== Isocitrate dehydrogenase (idh), Pseudomonas putida ==

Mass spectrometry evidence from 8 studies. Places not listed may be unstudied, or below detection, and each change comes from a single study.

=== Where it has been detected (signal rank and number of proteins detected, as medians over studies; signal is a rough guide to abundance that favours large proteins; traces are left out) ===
- cultured cells — #25 of 2100 (8 studies, middle half 20 to 81)

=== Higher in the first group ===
- isoprenol vs no isoprenol, in Pseudomonas putida KT2440 strain HGL0496 cultured in M9 glucose medium: 1.9× (n=3)
- isoprenol vs no isoprenol, in Pseudomonas putida KT2440 strain HGL0500 cultured in M9 glucose medium: 1.9× (n=3)
- isoprenol vs no isoprenol, in Pseudomonas putida KT2440 strain HGL0638 cultured in M9 glucose medium: 1.9× (n=3)
- CRISPRi PP_0368+PP_0751+PP_4189 vs control strain, in Pseudomonas putida KT2440 CRISPRi strains engineered for isoprenol production: 1.6× (n=3)
- CRISPRi PP_0751+PP_4192 vs control strain, in Pseudomonas putida KT2440 CRISPRi strains engineered for isoprenol production: 1.5× (n=3)
- 50 uM PQQ vs DMSO, start-phase culture, in Pseudomonas putida KT2440 cells: 1.6× (n=4)
- acetate vs glucose as sole carbon source, in rhamnolipid-producing Pseudomonas putida JAG1 (KT2440 derivative) cells grown in M9 mineral medium: 1.6× (n=5)